## Mus musculus Abhd17c (Alpha/beta hydrolase domain-containing protein 17C)

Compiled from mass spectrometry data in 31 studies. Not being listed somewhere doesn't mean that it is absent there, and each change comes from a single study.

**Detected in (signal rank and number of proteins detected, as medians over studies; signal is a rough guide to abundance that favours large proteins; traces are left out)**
• cortical neurons  rank 3200 of 6000 (3 studies, 2900 to 5200)
• prefrontal cortex  rank 3600 of 6400 (1 study)
• hippocampal neurons  rank 4100 of 8000 (1 study)
• hippocampus  rank 4000 of 7500 (2 studies, 3400 to 4600)
• colon epithelial cells  rank 4100 of 7700 (1 study)
• dentate gyrus  rank 3300 of 4700 (1 study)
• kidney  rank 4000 of 6800 (3 studies, 3100 to 5000)
• primary neurons  rank 4900 of 9200 (1 study)
• lung  rank 5300 of 9400 (2 studies, 4700 to 5800)
• brain  rank 4500 of 6600 (7 studies, 2900 to 5400)
• hepatoma cells  rank 5700 of 8600 (1 study)
• striatum  rank 5900 of 8800 (1 study)
• thalamus  rank 5900 of 8800 (1 study)
• cerebral cortex  rank 6000 of 8600 (1 study)

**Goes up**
• LPS (24 h) vs untreated, in Kdm5b knockout cells [immortalized adult-derived mouse microglial (IMG) cells]: 1.6x (n=3)
• APP NL-G-F knock-in vs wild type, 12 months old [CD11b-positive microglia isolated from cerebrum of mice]: 2.5x (n=3)
• imiquimod with vehicle gel vs vehicle gel only [back skin of adult mice]: 1.8x (n=6)
• zygotene vs leptotene spermatocytes [sorted male germ cells from mouse testis]: quantified only in Zygotene (n=3)

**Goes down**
• FOXO inhibitor vs none, both under mTOR inhibitor for 2 days [single pre-implantation mouse embryos]: 2.2x (n=5)
• round spermatids vs late diplotene spermatocytes [sorted male germ cells from mouse testis]: 1.5x (n=3)
• anti-IL-17RA antibody vs vehicle gel, both with imiquimod [back skin of adult mice]: 1.7x (n=6)

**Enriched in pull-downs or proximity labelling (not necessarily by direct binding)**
• LysoTag lysosome IP vs mock IP, wild-type VPS35 [anti-HA pull-downs from immortalized mouse embryonic fibroblasts]: quantified only in WT lysosome IP (n=6)
• LysoTag lysosome IP vs mock IP, VPS35 D620N [anti-HA pull-downs from immortalized mouse embryonic fibroblasts]: quantified only in D620N lysosome IP (n=6)
• PSD95 intrabody-TurboID vs control TurboID, wild-type mice, 6 months [biotinylated proteins captured from hippocampal CA1 pyramidal neurons of mice]: quantified only in WT 6m PSD95 (n=4)